**Tyrosine-protein kinase Fes/Fps (FES) in Homo sapiens [P07332]**

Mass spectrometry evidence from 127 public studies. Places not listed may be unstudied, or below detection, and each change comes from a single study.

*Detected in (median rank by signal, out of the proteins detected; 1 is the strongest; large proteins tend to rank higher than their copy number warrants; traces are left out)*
- tear fluid and conjunctival cells | no. 200 of 1100 (1 study)
- blood neutrophils | no. 760 of 3500 (10 studies, middle half 630 to 960)
- low-density neutrophils | no. 780 of 3200 (1 study)
- sputum | no. 740 of 2600 (1 study)
- endothelial colony forming cells | no. 1500 of 8300 (1 study)
- neutrophils | no. 920 of 2900 (5 studies, 410 to 1700)
- blood platelets | no. 1100 of 3700 (2 studies, 810 to 1300)
- pleura | no. 1300 of 5500 (1 study)
- monocytes (Homo sapiens with Zika virus) | no. 950 of 2800 (1 study)
- AML blasts | no. 1400 of 5800 (2 studies, 1200 to 1600)
- intermediate monocytes | no. 1200 of 4100 (1 study)
- peripheral blood mononuclear cells | no. 1700 of 6300 (3 studies, 1600 to 2400)
- monocytes | no. 1200 of 2900 (4 studies, 570 to 2000)
- pelvis | no. 1600 of 5400 (1 study)
- vertebra | no. 1700 of 5700 (1 study)
- vertebra bone marrow | no. 1600 of 5400 (1 study)
- ML-2 cells | no. 1800 of 5800 (1 study)
- OCI-AML3 cells | no. 1600 of 4500 (2 studies, 920 to 2200)
- CD34+ hematopoietic stem/progenitor cells | no. 2000 of 7000 (1 study)
- pelvis bone marrow | no. 1800 of 5500 (1 study)
- leukemic stem/progenitor cells | no. 2200 of 7800 (1 study)
- skin-derived mast cells | no. 1600 of 4100 (1 study)
- iPSC-derived microglia | no. 2200 of 6700 (2 studies, 1600 to 2800)
- peripheral blood leukemia cells | no. 2100 of 5600 (3 studies, 1800 to 2900)
- gingival crevicular fluid (Homo sapiens with microbial community) | no. 1400 of 2500 (1 study)
- MOLM-13 cells | no. 2300 of 5800 (3 studies, 1200 to 6500)
- monocyte-derived macrophages | no. 2300 of 5700 (5 studies, 2200 to 3300)
- skull | no. 2200 of 5100 (1 study)
- AML cells | no. 2400 of 5700 (3 studies, 2000 to 3100)
- EOL-1 cells | no. 2500 of 5900 (1 study)
- SKM-1 cells | no. 2500 of 6000 (1 study)
- mobilized peripheral blood CD34+ cells | no. 3000 of 8300 (1 study)
- platelets | no. 1900 of 3500 (4 studies, 710 to 2000)
- spleen | no. 1900 of 3200 (1 study)
- iPSC-derived macrophages | no. 2800 of 7200 (2 studies, 2200 to 3400)
- bronchoalveolar lavage fluid | no. 2300 of 4600 (1 study)
- Mono-Mac-6 cells | no. 2600 of 6000 (1 study)
- U937 cells | no. 2600 of 5800 (2 studies, 2300 to 3000)
- OCI-AML5 cells | no. 2600 of 5900 (1 study)
- synovial membrane | no. 2900 of 7000 (1 study)
- pancreatic tumor | no. 3200 of 8200 (2 studies, 3100 to 3200)
- HEL cells | no. 2600 of 5500 (1 study)
- MUTZ-3 cells | no. 2300 of 4200 (1 study)
- peripheral blood AML blasts | no. 2700 of 5500 (1 study)
- ME-1 cells | no. 2800 of 5800 (1 study)
- MV4-11 cells | no. 3100 of 7000 (4 studies, 2100 to 5900)
- dermal microvascular endothelial cells | no. 3000 of 6500 (1 study)
- macrophages | no. 2300 of 3600 (2 studies, 2000 to 2600)
- monocyte-derived mature dendritic cells | no. 2400 of 3800 (1 study)
- CD34+ bone marrow cells | no. 2400 of 4100 (1 study)
- blood | no. 2300 of 3400 (1 study)
- MM6 cells | no. 3000 of 5900 (1 study)
- colon | no. 2700 of 4800 (1 study)
- UT-7 cells | no. 3100 of 5900 (1 study)
- THP-1 cells (Homo sapiens with Semliki Forest virus) | no. 2900 of 4900 (1 study)
- Kasumi-1 cells | no. 2800 of 4500 (3 studies, 1900 to 2800)
- NB4 cells | no. 2900 of 4900 (2 studies, 2500 to 3400)
- monocyte-derived mature dendritic cells (Homo sapiens with Human alphaherpesvirus 1) | no. 2600 of 3900 (1 study)
- THP-1 cells | no. 3300 of 6100 (10 studies, middle half 2900 to 3700)
- acute myeloid leukemia cells | no. 2800 of 4300 (1 study)
- skull bone marrow | no. 2800 of 4300 (1 study)
- HL-60 cells | no. 3300 of 5700 (1 study)
- lung | no. 4400 of 9800 (2 studies, 3600 to 5300)
- PL-21 cells | no. 3400 of 5700 (1 study)
- lymphoma cell lines | no. 4300 of 9100 (1 study)
- A2780 cells | no. 3900 of 7300 (1 study)
- microglia | no. 4000 of 7200 (1 study)
- PLB-985 cells | no. 3600 of 5900 (1 study)
- metastatic pancreatic ductal adenocarcinoma tumor | no. 4000 of 7000 (1 study)
- liver | no. 3500 of 5500 (6 studies, 2500 to 4400)
- SET-2 cells | no. 3800 of 5900 (1 study)
- KG-1 cells | no. 3900 of 6000 (1 study)
- bone marrow plasma cells | no. 3800 of 5900 (1 study)
- HEL92.1.7 cells | no. 4000 of 5800 (1 study)
- A673 cells | no. 4400 of 6300 (1 study)
- liver metastasis | no. 4700 of 7000 (1 study)
- lung endothelial cells | no. 5300 of 8500 (1 study)
- THP-1 macrophages | no. 4900 of 7100 (1 study)
- kidney endothelial cells | no. 5400 of 8500 (1 study)
- THP-1 macrophages (Homo sapiens with Vaccinia virus) | no. 5000 of 7200 (1 study)
- ovarian tumor | no. 5700 of 8900 (1 study)
- brain endothelial cells | no. 5600 of 8500 (1 study)
- colorectal tumor | no. 6100 of 10000 (1 study)
- SEM cells | no. 5500 of 8100 (1 study)
- HUVEC | no. 5700 of 8500 (1 study)
- blood outgrowth endothelial cells | no. 5700 of 8300 (1 study)
- cardiac endothelial cells | no. 5700 of 8400 (1 study)
- head and neck squamous cell carcinoma tumor | no. 6400 of 9200 (1 study)

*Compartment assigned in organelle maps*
- chromatin (UniProt gives cytoplasm and cytosol) | THP-1 cells

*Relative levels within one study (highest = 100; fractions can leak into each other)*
- HCC1599 cells 100, HCC2157 cells 82, BT-549 cells 43, MDA-MB-468 cells 40, down to MDA-MB-453 cells 32
- Kupffer cells 100, hepatic stellate cells 4, liver sinusoidal endothelial cells 4
- ML-2 cells 100, OCI-AML3 cells 73, MM1 cells 68, MOLM-13 cells 64, down to KG-1a cells 4
- Kasumi-10 cells 100, COG-LL-394h cells 92, MHH-CALL-2 cells 88, KOPN-8 cells 74, down to Jurkat cells 11

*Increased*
- interferon gamma vs untreated — cultured human brain endothelial cells — 1.5-fold (n=3)
- serum starvation (0.01% FBS, 1 day) vs complete medium — proliferative early-passage human IMR90 lung fibroblasts — 1.7-fold (n=3)
- day 1 vs day 0 of neuronal differentiation — H9 human embryonic stem cells differentiating into induced neurons by NGN2 induction — 1.6-fold (n=2)
- day 2 vs day 0 of neuronal differentiation — H9 human embryonic stem cells differentiating into induced neurons by NGN2 induction — 2.2-fold (n=2)
- day 4 vs day 0 of neuronal differentiation — H9 human embryonic stem cells differentiating into induced neurons by NGN2 induction — 2.1-fold (n=2)
- day 6 vs day 0 of neuronal differentiation — H9 human embryonic stem cells differentiating into induced neurons by NGN2 induction — 1.6-fold (n=2)
- Crohn's disease vs healthy control — intestinal biopsies (ileum or colon) from newly diagnosed, treatment-naive patients and healthy controls — 1.8-fold (n=67)
- miR-143 mimic vs scrambled control miRNA — primary human retinal endothelial cells — 1.5-fold (n=4)
- CTCF degradation by IAA (48 h) vs untreated — human SEM B-cell acute lymphoblastic leukemia cells carrying an auxin-inducible degron on CTCF — 1.4-fold (n=3)
- periprosthetic joint infection vs non-infectious arthroplasty failure — sonicate fluid from arthroplasty components removed at revision surgery from people — 8.6-fold (n=24)

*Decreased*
- EBV infection (2 days) vs uninfected — primary B cells isolated from human peripheral blood and cultured — 1.4-fold (n=3)
- EBV infection (4 days) vs uninfected — primary B cells isolated from human peripheral blood and cultured — 2.1-fold (n=3)
- TL12-186 (3 µM, 20 h) vs DMSO — washed human blood platelets incubated in platelet-rich plasma — 1.9-fold (n=3)
- DMAG-17 (3 days) vs untreated — proliferative early-passage human IMR90 lung fibroblasts — quantified only in untreated (n=3)
- day 8 vs day 0 of neuronal differentiation — H9 human embryonic stem cells differentiating into induced neurons by NGN2 induction — 1.7-fold (n=2)
- day 10 vs day 0 of neuronal differentiation — H9 human embryonic stem cells differentiating into induced neurons by NGN2 induction — 3.7-fold (n=2)
- day 12 vs day 0 of neuronal differentiation — H9 human embryonic stem cells differentiating into induced neurons by NGN2 induction — 2.5-fold (n=2)
- lymphocyte-rich hepatocellular carcinoma vs adjacent normal tissue — formalin-fixed paraffin-embedded liver tissue from patients with hepatocellular carcinoma — 1.7-fold (n=13)
- M1 macrophages vs monocytes — monocyte-derived myeloid cells from healthy human blood donors vs monocytes from healthy human blood donors — 3.8-fold (n=3)
- M2 macrophages vs monocytes — monocyte-derived myeloid cells from healthy human blood donors vs monocytes from healthy human blood donors — 5.4-fold (n=3)
- CAF-induced MDSC vs immature dendritic cells — monocyte-derived myeloid cells from healthy human blood donors — 2.5-fold (n=3)
- 10 µM TCBPS vs DMSO (8 days) — in vitro differentiated human SGBS adipocytes — 3-fold (n=4)
- primary ciliary dyskinesia vs cystic fibrosis before therapy — sputum of adults and adolescents — 2.2-fold (n=29)
- ELX/TEZ/IVA treatment vs baseline before treatment — sputum of people with cystic fibrosis — 2.5-fold (n=23)

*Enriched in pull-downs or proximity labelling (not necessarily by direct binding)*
- WEL028 (1 µM, 48 h) probe pull-down vs DMSO vehicle, FES S700C knock-in — WEL028 probe streptavidin pull-downs from human HL-60 cells differentiated towards macrophages with PMA (16 nM, 48 h) — 4.5-fold (n=3)
- WEL028 (100 nM, 1 h) probe pull-down vs DMSO vehicle, FES S700C knock-in — WEL028 probe streptavidin pull-downs from human HL-60 cells differentiated into neutrophil-like cells — quantified only in S700C WEL028 (n=4)
- XO44 probe vs DMSO without probe — streptavidin pull-downs from human MV4-11 cells — quantified only in MV4-11 XO44 (n=2)
- XO44 probe vs no-probe vehicle — XO44 probe pull-downs from human MV4-11 cells — 4-fold (n=2)

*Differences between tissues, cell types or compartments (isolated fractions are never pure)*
- FOXJ1-positive vs FOXJ1-negative epithelium — laser-microdissected epithelial cells from human fallopian tube lesions and high-grade serous carcinoma — 1.6-fold lower (n=25)

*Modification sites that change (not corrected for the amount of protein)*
- T421 phosphorylation (P07332): M2a (M-CSF, then IL-4 and IL-13) vs M1 (GM-CSF, then LPS and IFN-γ) — primary human monocyte-derived macrophages differentiated in vitro from blood CD14+ monocytes — 10-fold higher (n=4)
- Y513 phosphotyrosine (P07332): BTK L528W vs wild-type BTK, both DMSO-treated — human TMD8 lymphoma cells expressing BTK — 6.4-fold higher (n=2)
- Y513 phosphotyrosine (P07332): pirtobrutinib vs DMSO in wild-type BTK cells — human TMD8 lymphoma cells expressing BTK — 4-fold higher (n=2)
- Y513 phosphotyrosine (P07332): pirtobrutinib vs DMSO in BTK L528W cells — human TMD8 lymphoma cells expressing BTK — 1.8-fold higher (n=3)
- Y713 phosphotyrosine (P07332): CRP-XL (10 µg/ml, 5 min) vs resting — washed blood platelets from healthy adult volunteers — 2.9-fold higher (n=5)
- Y713 phosphotyrosine (P07332): BTK L528W vs wild-type BTK, both DMSO-treated — human TMD8 lymphoma cells expressing BTK — 3.1-fold higher (n=2)
- Y713 phosphotyrosine (P07332): pirtobrutinib vs DMSO in BTK L528W cells — human TMD8 lymphoma cells expressing BTK — 1.6-fold higher (n=3)
- Y713 tyrosine phosphorylation (P07332): 3-IB-PP1 (120 min) vs DMSO — human TMD8 B-cell lymphoma cells expressing analog-sensitive CSK-T266G — 1.8-fold lower (n=2)